== PE P-17:0_18:1 ==

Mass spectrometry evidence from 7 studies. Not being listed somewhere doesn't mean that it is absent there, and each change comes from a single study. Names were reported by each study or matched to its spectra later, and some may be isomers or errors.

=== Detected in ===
  brain (Mus musculus): 2 studies
  ear skin (Mus musculus): 2 studies
  HEK293 cells (Homo sapiens): 1 study
  HCT116 spheroids (Homo sapiens): 1 study
  HT-29 spheroids (Homo sapiens): 1 study
  lung airways (Mus musculus): 1 study
  lung (Mus musculus): 1 study
  mPDAC1 cells (Mus musculus): 1 study
  pancreatic cancer cells (Mus musculus): 1 study
  liver (Mus musculus): 1 study

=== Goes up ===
  lipid-depleted vs lipid-replete serum, in RPMI — KrasG12D; Trp53-null mouse pancreatic ductal adenocarcinoma cells (mPDAC1) cultured in RPMI-1640 — 5.2-fold (n=3)
  lipid-depleted vs lipid-replete serum, in TIFM — KrasG12D; Trp53-null mouse pancreatic ductal adenocarcinoma cells (mPDAC1) cultured in TIFM — 2.2-fold (n=3)

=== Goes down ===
  Spade vs wild type at 10 weeks — ear skin of mice at 10 weeks of age — 1.6-fold (n=3)